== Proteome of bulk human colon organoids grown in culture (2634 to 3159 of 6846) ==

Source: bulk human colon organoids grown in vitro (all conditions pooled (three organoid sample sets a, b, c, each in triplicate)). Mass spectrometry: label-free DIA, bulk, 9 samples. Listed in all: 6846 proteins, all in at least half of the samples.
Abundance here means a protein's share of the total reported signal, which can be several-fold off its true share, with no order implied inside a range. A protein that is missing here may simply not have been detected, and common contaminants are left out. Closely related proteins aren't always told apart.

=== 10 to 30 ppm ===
• AAK1, AP2-associated protein kinase 1
• AARSD1, Alanyl-tRNA editing protein Aarsd1
• ABHD10, Palmitoyl-protein thioesterase ABHD10, mitochondrial
• ACACA, Acetyl-CoA carboxylase 1
• ACTL6A, Actin-like protein 6A
• ACTN2, Alpha-actinin-2
• ADAM17, Disintegrin and metalloproteinase domain-containing protein 17
• ADH6, Alcohol dehydrogenase 6
• AFG3L2, Mitochondrial inner membrane m-AAA protease component AFG3L2
• AGL, Glycogen debranching enzyme
• AGMAT, Guanidino acid hydrolase, mitochondrial
• AGPS, Alkyldihydroxyacetonephosphate synthase, peroxisomal
• AHNAK2, Protein AHNAK2
• AK6, Adenylate kinase isoenzyme 6
• AKAP8L, A-kinase anchor protein 8-like
• ALDH16A1, Aldehyde dehydrogenase family 16 member A1
• ALDH1L2, Mitochondrial 10-formyltetrahydrofolate dehydrogenase
• ALDH4A1, Delta-1-pyrroline-5-carboxylate dehydrogenase, mitochondrial
• ALG9, Alpha-1,2-mannosyltransferase ALG9
• ANAPC13, Anaphase-promoting complex subunit 13
• ANAPC16, Anaphase-promoting complex subunit 16
• ANK3, Ankyrin-3
• ANKHD1, Ankyrin repeat and KH domain-containing protein 1
• ANTXR2, Anthrax toxin receptor 2
• AP1G2, AP-1 complex subunit gamma-like 2
• AP1S1, AP-1 complex subunit sigma-1A
• AP3B1, AP-3 complex subunit beta-1
• APIP, Methylthioribulose-1-phosphate dehydratase
• APLP2, Amyloid beta precursor like protein 2
• APOO, MICOS complex subunit MIC26
• ARFGEF1, Brefeldin A-inhibited guanine nucleotide-exchange protein 1
• ARHGAP17, Rho GTPase-activating protein 17
• ARHGAP18, Rho GTPase-activating protein 18
• ARHGAP29, Rho GTPase-activating protein 29
• ARHGEF10L, Rho guanine nucleotide exchange factor 10-like protein
• ARHGEF2, Rho guanine nucleotide exchange factor 2
• ARID1A, AT-rich interactive domain-containing protein 1A
• ARK2N, Protein ARK2N
• ARMT1, Damage-control phosphatase ARMT1
• ARRDC1, Arrestin domain-containing protein 1
• ATAD3A, ATPase family AAA domain-containing protein 3A
• ATF2, Cyclic AMP-dependent transcription factor ATF-2
• ATG16L1, Autophagy-related protein 16-1
• ATN1, Atrophin-1
• ATP5MJ, ATP synthase F(0) complex subunit j, mitochondrial
• ATP6V1C1, V-type proton ATPase subunit C 1
• AUH, Methylglutaconyl-CoA hydratase, mitochondrial
• AVL9, Late secretory pathway protein AVL9 homolog
• B3GALT5, Beta-1,3-galactosyltransferase 5
• B3GNT2, N-acetyllactosaminide beta-1,3-N-acetylglucosaminyltransferase 2
• BABAM1, BRISC and BRCA1-A complex member 1
• BAZ1B, Tyrosine-protein kinase BAZ1B
• BCAT2, Branched-chain-amino-acid aminotransferase, mitochondrial
• BCKDHA, 2-oxoisovalerate dehydrogenase subunit alpha, mitochondrial
• BCL7A, B-cell CLL/lymphoma 7 protein family member A
• BCL9L, B-cell CLL/lymphoma 9-like protein
• BDP1, Transcription factor TFIIIB component B'' homolog
• BLOC1S1, Biogenesis of lysosome-related organelles complex 1 subunit 1
• BOD1L1, Biorientation of chromosomes in cell division protein 1-like 1
• BORCS7, BLOC-1-related complex subunit 7
• BPIFB1, BPI fold-containing family B member 1
• BRCC3, Lys-63-specific deubiquitinase BRCC36
• BRD4, Bromodomain-containing protein 4
• BRI3BP, BRI3-binding protein
• BUD13, BUD13 homolog
• BZW2, eIF5-mimic protein 1
• C11orf68, UPF0696 protein C11orf68
• C1orf198, Uncharacterized protein C1orf198
• C1orf21, Uncharacterized protein C1orf21
• C1orf52, UPF0690 protein C1orf52
• C2orf49, Ashwin
• C3, Complement C3
• C4A, Complement C4-A
• C4orf33, UPF0462 protein C4orf33
• CALCOCO2, Calcium-binding and coiled-coil domain-containing protein 2
• CAMK1, Calcium/calmodulin-dependent protein kinase type 1
• CASK, Peripheral plasma membrane protein CASK
• CBFB, Core-binding factor subunit beta
• CCDC28A, Coiled-coil domain-containing protein 28A
• CCDC68, Coiled-coil domain-containing protein 68
• CCDC97, Coiled-coil domain-containing protein 97
• CCL24, C-C motif chemokine 24
• CD14, Monocyte differentiation antigen CD14
• CD82, CD82 antigen
• CDCP1, CUB domain-containing protein 1
• CDK1, Cyclin-dependent kinase 1
• CDKN2AIPNL, CDKN2AIP N-terminal-like protein
• CDX1, Homeobox protein CDX-1
• CELF1, CUGBP Elav-like family member 1
• CENPE, Centromere-associated protein E
• CEP43, Centrosomal protein 43
• CFB, Complement factor B
• CFD, Complement factor D
• CHCHD6, MICOS complex subunit MIC25
• CHDH, Choline dehydrogenase, mitochondrial
• CHTOP, Chromatin target of PRMT1 protein
• CLDN4, Claudin-4
• CLN5, Bis(monoacylglycero)phosphate synthase CLN5
• CNNM4, Metal transporter CNNM4
• CNP, 2',3'-cyclic-nucleotide 3'-phosphodiesterase
• CNPY4, Protein canopy homolog 4
• COBL, Protein cordon-bleu
• COG3, Conserved oligomeric Golgi complex subunit 3
• COPS5, COP9 signalosome complex subunit 5
• COQ9, Ubiquinone biosynthesis protein COQ9, mitochondrial
• CORO1A, Coronin-1A
• CORO7, Coronin-7
• COX7A2L, Cytochrome c oxidase subunit 7A2-like, mitochondrial
• CP, Ceruloplasmin
• CPEB2, Cytoplasmic polyadenylation element-binding protein 2
• CPSF1, Cleavage and polyadenylation specificity factor subunit 1
• CPVL, Probable serine carboxypeptidase CPVL
• CRCP, DNA-directed RNA polymerase III subunit RPC9
• CRTC2, CREB-regulated transcription coactivator 2
• CSNK1A1, Casein kinase I isoform alpha
• CSTF2T, Cleavage stimulation factor subunit 2 tau variant
• CTNNBIP1, Beta-catenin-interacting protein 1
• CUL1, Cullin-1
• CUX1, Protein CASP
• CYB5R1, NADH-cytochrome b5 reductase 1
• CYB5R3, NADH-cytochrome b5 reductase 3
• CYFIP1, Cytoplasmic FMR1-interacting protein 1
• CYP2D6, Cytochrome P450 2D6
• CYP51A1, Lanosterol 14-alpha demethylase
• DAB2IP, Disabled homolog 2-interacting protein
• DAPK3, Death-associated protein kinase 3
• DBR1, Lariat debranching enzyme
• DCP1A, mRNA-decapping enzyme 1A
• DCTN3, Dynactin subunit 3
• DCUN1D1, DCN1-like protein 1
• DCXR, L-xylulose reductase
• DDA1, DET1- and DDB1-associated protein 1
• DDX46, Probable ATP-dependent RNA helicase DDX46
• DDX6, Probable ATP-dependent RNA helicase DDX6
• DERA, Deoxyribose-phosphate aldolase
• DHRS1, Dehydrogenase/reductase SDR family member 1
• DHRS7, Dehydrogenase/reductase SDR family member 7
• DHX36, ATP-dependent DNA/RNA helicase DHX36
• DMTN, Dematin
• DNAJC19, Mitochondrial import inner membrane translocase subunit TIM14
• DNAJC2, DnaJ homolog subfamily C member 2
• DNAJC7, DnaJ homolog subfamily C member 7
• DNTTIP2, Deoxynucleotidyltransferase terminal-interacting protein 2
• DTNBP1, Dysbindin
• DYNLT1, Dynein light chain Tctex-type 1
• ECE1, Endothelin-converting enzyme 1
• ECM1, Extracellular matrix protein 1
• EGFR, Epidermal growth factor receptor
• EGLN3, Prolyl hydroxylase EGLN3
• EIF1AD, Probable RNA-binding protein EIF1AD
• EIF2B2, Translation initiation factor eIF2B subunit beta
• EIF3M, Eukaryotic translation initiation factor 3 subunit M
• EIF4ENIF1, Eukaryotic translation initiation factor 4E transporter
• ENDOG, Endonuclease G, mitochondrial
• ENPP3, Ectonucleotide pyrophosphatase/phosphodiesterase family member 3
• ENPP4, Bis(5'-adenosyl)-triphosphatase ENPP4
• ENTPD8, Ectonucleoside triphosphate diphosphohydrolase 8
• EPB41, Protein 4.1
• EPHX2, Bifunctional epoxide hydrolase 2
• ERC1, ELKS/Rab6-interacting/CAST family member 1
• ERICH4, Glutamate-rich protein 4
• ERLIN1, Erlin-1
• ERMP1, Endoplasmic reticulum metallopeptidase 1
• ESRP1, Epithelial splicing regulatory protein 1
• ESYT1, Extended synaptotagmin-1
• ETFDH, Electron transfer flavoprotein-ubiquinone oxidoreductase, mitochondrial
• EXOSC7, Exosome complex component RRP42
• F3, Tissue factor
• FAF2, FAS-associated factor 2
• FAHD2A, Oxaloacetate tautomerase FAHD2A, mitochondrial
• FAM13A, Protein FAM13A
• FAS, Tumor necrosis factor receptor superfamily member 6
• FAT1, Protocadherin Fat 1
• FBXO2, F-box only protein 2
• FDXR, NADPH:adrenodoxin oxidoreductase, mitochondrial
• FEZ2, Fasciculation and elongation protein zeta-2
• FKBP15, FK506-binding protein 15
• FMO5, Flavin-containing monooxygenase 5
• FNBP4, Formin-binding protein 4
• GAK, Cyclin-G-associated kinase
• GALNT2, Polypeptide N-acetylgalactosaminyltransferase 2
• GALNT4, Polypeptide N-acetylgalactosaminyltransferase 4
• GALNT5, Polypeptide N-acetylgalactosaminyltransferase 5
• GBP2, Guanylate-binding protein 2
• GCC1, GRIP and coiled-coil domain-containing protein 1
• GCSH, Glycine cleavage system H protein, mitochondrial
• GFM1, Elongation factor G, mitochondrial
• GIT1, ARF GTPase-activating protein GIT1
• GJB3, Gap junction beta-3 protein
• GLTP, Glycolipid transfer protein
• GNE, Bifunctional UDP-N-acetylglucosamine 2-epimerase/N-acetylmannosamine kinase
• GOLGA1, Golgin subfamily A member 1
• GOLIM4, Golgi integral membrane protein 4
• GOPC, Golgi-associated PDZ and coiled-coil motif-containing protein
• GOSR2, Golgi SNAP receptor complex member 2
• GPS1, COP9 signalosome complex subunit 1
• GPX3, Glutathione peroxidase 3
• GRK2, Beta-adrenergic receptor kinase 1
• GSDMD, Gasdermin-D
• GTF2B, Transcription initiation factor IIB
• GTPBP1, GTP-binding protein 1
• GUK1, Guanylate kinase
• HAAO, 3-hydroxyanthranilate 3,4-dioxygenase
• HABP4, Intracellular hyaluronan-binding protein 4
• HAL, Histidine ammonia-lyase
• HDHD5, Haloacid dehalogenase-like hydrolase domain-containing 5
• HERC4, Probable E3 ubiquitin-protein ligase HERC4
• HHLA2, HERV-H LTR-associating protein 2
• HOOK2, Protein Hook homolog 2
• HRAS, GTPase HRas
• HSCB, Iron-sulfur cluster co-chaperone protein HscB
• HSD3B1, 3 beta-hydroxysteroid dehydrogenase/Delta 5-->4-isomerase type 1
• HSDL2, Hydroxysteroid dehydrogenase-like protein 2
• IAH1, Isoamyl acetate-hydrolyzing esterase 1 homolog
• IARS2, Isoleucine--tRNA ligase, mitochondrial
• IDH3B, Isocitrate dehydrogenase [NAD] subunit beta, mitochondrial
• IFNGR1, Interferon gamma receptor 1
• IFT20, Intraflagellar transport protein 20 homolog
• ING1, Inhibitor of growth protein 1
• IPO4, Importin-4
• IPO9, Importin-9
• ITGA5, Integrin alpha-5
• ITSN1, Intersectin-1
• ITSN2, Intersectin-2
• IVD, Isovaleryl-CoA dehydrogenase, mitochondrial
• KAT6B, Histone acetyltransferase KAT6B
• KCTD14, BTB/POZ domain-containing protein KCTD14
• KHK, Ketohexokinase
• KIAA0319L, Dyslexia-associated protein KIAA0319-like protein
• KIF13B, Kinesin-like protein KIF13B
• KIF1C, Kinesin-like protein KIF1C
• KNOP1, Lysine-rich nucleolar protein 1
• KPNA1, Importin subunit alpha-5
• KPNA3, Importin subunit alpha-4
• LCOR, Ligand-dependent corepressor
• LEMD2, LEM domain-containing protein 2
• LEMD3, Inner nuclear membrane protein Man1
• LGALS9, Galectin-9
• LMTK2, Serine/threonine-protein kinase LMTK2
• LTV1, Protein LTV1 homolog
• LYAR, Cell growth-regulating nucleolar protein
• MACF1, Microtubule-actin cross-linking factor 1, isoforms 1/2/3/4/5
• MAN2A1, Alpha-mannosidase 2
• MAOA, Amine oxidase [flavin-containing] A
• MAPRE3, Microtubule-associated protein RP/EB family member 3
• MARK2, Serine/threonine-protein kinase MARK2
• MARVELD2, MARVEL domain-containing protein 2
• MCCC2, Methylcrotonoyl-CoA carboxylase beta chain, mitochondrial
• MCM4, DNA replication licensing factor MCM4
• MCM5, DNA replication licensing factor MCM5
• MCM6, DNA replication licensing factor MCM6
• MEA1, Male-enhanced antigen 1
• MECR, Enoyl-[acyl-carrier-protein] reductase, mitochondrial
• MED21, Mediator of RNA polymerase II transcription subunit 21
• MED4, Mediator of RNA polymerase II transcription subunit 4
• MGAM, Maltase-glucoamylase
• MICAL3, [F-actin]-monooxygenase MICAL3
• MINK1, Misshapen-like kinase 1
• MLF2, Myeloid leukemia factor 2
• MMP24OS, Protein MMP24OS
• MMP28, Matrix metalloproteinase-28
• MMTAG2, Multiple myeloma tumor-associated protein 2
• MNAT1, CDK-activating kinase assembly factor MAT1
• MRE11, Double-strand break repair protein MRE11
• MRGBP, MRG/MORF4L-binding protein
• MRPL1, Large ribosomal subunit protein uL1m
• MRPL14, Large ribosomal subunit protein uL14m
• MRPL32, Large ribosomal subunit protein bL32m
• MRPL55, Large ribosomal subunit protein mL55
• MRPL57, Large ribosomal subunit protein mL63
• MRPS11, Small ribosomal subunit protein uS11m
• MRPS12, Small ribosomal subunit protein uS12m
• MRPS18B, Small ribosomal subunit protein mS40
• MRPS25, Small ribosomal subunit protein mS25
• MRPS30, Large ribosomal subunit protein mL65
• MRPS33, Small ribosomal subunit protein mS33
• MTA2, Metastasis-associated protein MTA2
• MTFR1L, Mitochondrial fission regulator 1-like
• MTREX, Exosome RNA helicase MTR4
• MUC20, Mucin-20
• MVK, Mevalonate kinase
• MYO5B, Unconventional myosin-Vb
• NAAA, N-acylethanolamine-hydrolyzing acid amidase
• NAALADL1, Aminopeptidase NAALADL1
• NAGA, Alpha-N-acetylgalactosaminidase
• NCOA6, Nuclear receptor coactivator 6
• NDE1, Nuclear distribution protein nudE homolog 1
• NDEL1, Nuclear distribution protein nudE-like 1
• NDUFA12, NADH dehydrogenase [ubiquinone] 1 alpha subcomplex subunit 12
• NDUFAF3, NADH dehydrogenase [ubiquinone] 1 alpha subcomplex assembly factor 3
• NDUFB8, NADH dehydrogenase [ubiquinone] 1 beta subcomplex subunit 8, mitochondrial
• NDUFC2, NADH dehydrogenase [ubiquinone] 1 subunit C2
• NDUFS2, NADH dehydrogenase [ubiquinone] iron-sulfur protein 2, mitochondrial
• NDUFV1, NADH dehydrogenase [ubiquinone] flavoprotein 1, mitochondrial
• NECTIN1, Nectin-1
• NEO1, Neogenin
• NFATC2IP, NFATC2-interacting protein
• NFKB1, Nuclear factor NF-kappa-B p105 subunit
• NHLRC2, NHL repeat-containing protein 2
• NKIRAS2, NF-kappa-B inhibitor-interacting Ras-like protein 2
• NLRP2, NACHT, LRR and PYD domains-containing protein 2
• NMD3, 60S ribosomal export protein NMD3
• NNT, NAD(P) transhydrogenase, mitochondrial
• NOB1, RNA-binding protein NOB1
• NSMCE2, E3 SUMO-protein ligase NSE2
• NSRP1, Nuclear speckle splicing regulatory protein 1
• NSUN2, RNA cytosine C(5)-methyltransferase NSUN2
• NTS, Neurotensin/neuromedin N
• NUBPL, Iron-sulfur cluster transfer protein NUBPL
• NUDT15, Nucleotide triphosphate diphosphatase NUDT15
• NUMBL, Numb-like protein
• NUP37, Nucleoporin Nup37
• NUP54, Nucleoporin p54
• NUP58, Nucleoporin p58/p45
• OTULINL, Inactive ubiquitin thioesterase OTULINL
• PABPC4, Polyadenylate-binding protein 4
• PALS1, Protein PALS1
• PAPOLA, Poly(A) polymerase alpha
• PARS2, Probable proline--tRNA ligase, mitochondrial
• PCNT, Pericentrin
• PDE4DIP, Myomegalin
• PDK3, [Pyruvate dehydrogenase (acetyl-transferring)] kinase isozyme 3, mitochondrial
• PDXP, Chronophin
• PEF1, Peflin
• PGAM5, Serine/threonine-protein phosphatase PGAM5, mitochondrial
• PGCKA1, PDCD10 and GCKIII kinases-associated protein 1
• PHACTR2, Phosphatase and actin regulator 2
• PHLDB1, Pleckstrin homology-like domain family B member 1
• PHRF1, PHD and RING finger domain-containing protein 1
• PIN4, Peptidyl-prolyl cis-trans isomerase NIMA-interacting 4
• PLAA, Phospholipase A-2-activating protein
• PLD3, 5'-3' exonuclease PLD3
• PLEKHA5, Pleckstrin homology domain-containing family A member 5
• PLSCR1, Phospholipid scramblase 1
• PMVK, Phosphomevalonate kinase
• POLDIP2, Polymerase delta-interacting protein 2
• POLE3, DNA polymerase epsilon subunit 3
• POLR1C, DNA-directed RNA polymerases I and III subunit RPAC1
• POLR1G, DNA-directed RNA polymerase I subunit RPA34
• POLR2H, DNA-directed RNA polymerases I, II, and III subunit RPABC3
• POLR3K, DNA-directed RNA polymerase III subunit RPC10
• POTEJ, POTE ankyrin domain family member J
• PPFIA1, Liprin-alpha-1
• PPFIBP2, Liprin-beta-2
• PPIL4, Peptidyl-prolyl cis-trans isomerase-like 4
• PPME1, Protein phosphatase methylesterase 1
• PPP1R10, Serine/threonine-protein phosphatase 1 regulatory subunit 10
• PPP1R12C, Protein phosphatase 1 regulatory subunit 12C
• PPP1R13B, Apoptosis-stimulating of p53 protein 1
• PPP1R21, Protein phosphatase 1 regulatory subunit 21
• PPP4C, Serine/threonine-protein phosphatase 4 catalytic subunit
• PPP5C, Serine/threonine-protein phosphatase 5
• PPP6R1, Serine/threonine-protein phosphatase 6 regulatory subunit 1
• PRAG1, Inactive tyrosine-protein kinase PRAG1
• PRKAR1A, cAMP-dependent protein kinase type I-alpha regulatory subunit
• PRKCD, Protein kinase C delta type
• PROM2, Prominin-2
• PRPF4, U4/U6 small nuclear ribonucleoprotein Prp4
• PRPS1, Ribose-phosphate pyrophosphokinase 1
• PRRC2B, Protein PRRC2B
• PSMB10, Proteasome subunit beta type-10
• PSMG1, Proteasome assembly chaperone 1
• PTCD3, Small ribosomal subunit protein mS39
• PTP4A2, Protein tyrosine phosphatase type IVA 2
• PTPN23, Tyrosine-protein phosphatase non-receptor type 23
• PWP1, Periodic tryptophan protein 1 homolog
• QPCT, Glutaminyl-peptide cyclotransferase
• RAB18, Ras-related protein Rab-18
• RAB27A, Ras-related protein Rab-27A
• RAB35, Ras-related protein Rab-35
• RAB3GAP2, Rab3 GTPase-activating protein non-catalytic subunit
• RAB5B, Ras-related protein Rab-5B
• RABGEF1, Rab5 GDP/GTP exchange factor
• RAI14, Ankycorbin
• RARRES1, Retinoic acid receptor responder protein 1
• RAVER1, Ribonucleoprotein PTB-binding 1
• RBCK1, RanBP-type and C3HC4-type zinc finger-containing protein 1
• RBIS, Ribosomal biogenesis factor
• RBM12B, RNA-binding protein 12B
• RBM27, RNA-binding protein 27
• RBMXL1, RNA binding motif protein, X-linked-like-1
• RBP3, Retinol-binding protein 3
• RDH13, Retinol dehydrogenase 13
• RHOF, Rho-related GTP-binding protein RhoF
• RHOG, Rho-related GTP-binding protein RhoG
• RHOT2, Mitochondrial Rho GTPase 2
• RNASEH2C, Ribonuclease H2 subunit C
• RNF20, E3 ubiquitin-protein ligase BRE1A
• RNF214, RING finger protein 214
• RNF25, E3 ubiquitin-protein ligase RNF25
• RNF39, RING finger protein 39
• RNF40, E3 ubiquitin-protein ligase BRE1B
• RNMT, mRNA cap guanine-N(7) methyltransferase
• RO60, RNA-binding protein RO60
• ROCK1, Rho-associated protein kinase 1
• RPAP3, RNA polymerase II-associated protein 3
• RPIA, Ribose-5-phosphate isomerase
• RPN2, Dolichyl-diphosphooligosaccharide--protein glycosyltransferase subunit 2
• RPRD1B, Regulation of nuclear pre-mRNA domain-containing protein 1B
• RPS6KA3, Ribosomal protein S6 kinase alpha-3
• RPS6KB1, Ribosomal protein S6 kinase beta-1
• RRP15, RRP15-like protein
• RTF1, RNA polymerase-associated protein RTF1 homolog
• RUFY1, RUN and FYVE domain-containing protein 1
• SAMM50, Sorting and assembly machinery component 50 homolog
• SCAF8, SR-related and CTD-associated factor 8
• SCYL1, N-terminal kinase-like protein
• SDF2, Stromal cell-derived factor 2
• SDHD, Succinate dehydrogenase [ubiquinone] cytochrome b small subunit, mitochondrial
• SEC13, Protein SEC13 homolog
• SEC24A, Protein transport protein Sec24A
• SEC24D, Protein transport protein Sec24D
• SEMA4G, Semaphorin-4G
• SEPHS2, Selenide, water dikinase 2
• SERPINB8, Serpin B8
• SGSM3, Small G protein signaling modulator 3
• SH3BP1, SH3 domain-binding protein 1
• SH3D19, SH3 domain-containing protein 19
• SH3D21, SH3 domain-containing protein 21
• SHANK2, SH3 and multiple ankyrin repeat domains protein 2
• SLC1A5, Neutral amino acid transporter B(0)
• SLC25A13, Electrogenic aspartate/glutamate antiporter SLC25A13, mitochondrial
• SLC25A3, Solute carrier family 25 member 3
• SLC27A2, Long-chain fatty acid transport protein 2
• SLC30A1, Proton-coupled zinc antiporter SLC30A1
• SLC35A4, SLC35A4 upstream open reading frame protein
• SLC39A6, Zinc transporter ZIP6
• SLC44A1, Choline transporter-like protein 1
• SLC9A1, Sodium/hydrogen exchanger 1
• SLU7, Pre-mRNA-splicing factor SLU7
• SMAP2, Stromal membrane-associated protein 2
• SMARCC2, SWI/SNF complex subunit SMARCC2
• SMC3, Structural maintenance of chromosomes protein 3
• SMU1, WD40 repeat-containing protein SMU1
• SNX1, Sorting nexin-1
• SNX5, Sorting nexin-5
• SNX6, Sorting nexin-6
• SOWAHB, Ankyrin repeat domain-containing protein SOWAHB
• SPEN, Msx2-interacting protein
• SPIN1, Spindlin-1
• SPR, Sepiapterin reductase
• SREK1, Splicing regulatory glutamine/lysine-rich protein 1
• SRP54, Signal recognition particle subunit SRP54
• SRP68, Signal recognition particle subunit SRP68
• SRPRB, Signal recognition particle receptor subunit beta
• SSH3, Protein phosphatase Slingshot homolog 3
• SSNA1, Microtubule nucleation factor SSNA1
• ST3GAL4, CMP-N-acetylneuraminate-beta-galactosamide-alpha-2,3-sialyltransferase 4
• STING1, Stimulator of interferon genes protein
• STK39, STE20/SPS1-related proline-alanine-rich protein kinase
• STOM, Stomatin
• STX3, Syntaxin-3
• STXBP2, Syntaxin-binding protein 2
• SUCLA2, Succinate--CoA ligase [ADP-forming] subunit beta, mitochondrial
• SUPT16H, FACT complex subunit SPT16
• SVIL, Supervillin
• SYNE2, Nesprin-2
• SYNGR2, Synaptogyrin-2
• SYNPO2, Synaptopodin-2
• SYNRG, Synergin gamma
• SYTL4, Synaptotagmin-like protein 4
• TAF10, Transcription initiation factor TFIID subunit 10
• TAGLN3, Transgelin-3
• TARS2, Threonine--tRNA ligase, mitochondrial
• TBC1D15, TBC1 domain family member 15
• TCF20, Transcription factor 20
• TESC, Calcineurin B homologous protein 3
• THOC1, THO complex subunit 1
• THOC2, THO complex subunit 2
• THUMPD1, THUMP domain-containing protein 1
• THYN1, Thymocyte nuclear protein 1
• TIGAR, Fructose-2,6-bisphosphatase TIGAR
• TJAP1, Tight junction-associated protein 1
• TKFC, Triokinase/FMN cyclase
• TLN2, Talin-2
• TMC4, Voltage-gated chloride channel TMC4
• TMEM132A, Transmembrane protein 132A
• TMEM30A, Cell cycle control protein 50A
• TOMM34, Mitochondrial import receptor subunit TOM34
• TP53RK, EKC/KEOPS complex subunit TP53RK
• TRAPPC4, Trafficking protein particle complex subunit 4
• TRIM2, Tripartite motif-containing protein 2
• TRIM21, E3 ubiquitin-protein ligase TRIM21
• TRIM29, Tripartite motif-containing protein 29
• TRIP4, Activating signal cointegrator 1
• TSNAX, Translin-associated protein X
• TSPAN13/TSPAN31, Tetraspanin-13
• TSR2, Pre-rRNA-processing protein TSR2 homolog
• TTYH3, Protein tweety homolog 3
• TUBB2A, Tubulin beta-2A chain
• TXNDC9, Thioredoxin domain-containing protein 9
• UAP1, UDP-N-acetylhexosamine pyrophosphorylase
• UBA3, NEDD8-activating enzyme E1 catalytic subunit
• UBAC1, Ubiquitin-associated domain-containing protein 1
• UBE2H, Ubiquitin-conjugating enzyme E2 H
• UBE3A, Ubiquitin-protein ligase E3A
• UBFD1, Ubiquitin domain-containing protein UBFD1
• UBQLN4, Ubiquilin-4
• UBTF, Nucleolar transcription factor 1
• UFL1, E3 UFM1-protein ligase 1
• UGT1A1, UDP-glucuronosyltransferase 1A1
• USP10, Ubiquitin carboxyl-terminal hydrolase 10
• USP15, Ubiquitin carboxyl-terminal hydrolase 15
• USP6NL, USP6 N-terminal-like protein
• USP7, Ubiquitin carboxyl-terminal hydrolase 7
• USP9X, Ubiquitin carboxyl-terminal hydrolase 9X
• VEGFA, Vascular endothelial growth factor A, long form
• VPS13A, Intermembrane lipid transfer protein VPS13A
• VPS28, Vacuolar protein sorting-associated protein 28 homolog
• VTI1B, Vesicle transport through interaction with t-SNAREs homolog 1B
• VWA8, von Willebrand factor A domain-containing protein 8
• WDR18, WD repeat-containing protein 18
• WDR33, pre-mRNA 3' end processing protein WDR33
• WDR82, WD repeat-containing protein 82
• WNK1, Serine/threonine-protein kinase WNK1
• WNK2, Serine/threonine-protein kinase WNK2
• XIAP, E3 ubiquitin-protein ligase XIAP
• XPO7, Exportin-7
• YKT6, Synaptobrevin homolog YKT6
• YTHDF2, YTH domain-containing family protein 2
• ZAP70, Tyrosine-protein kinase ZAP-70
• ZBTB7A, Zinc finger and BTB domain-containing protein 7A
• ZC3H13, Zinc finger CCCH domain-containing protein 13
• ZFYVE16, Zinc finger FYVE domain-containing protein 16
• ZNF638, Zinc finger protein 638
• ZNF830, Zinc finger protein 830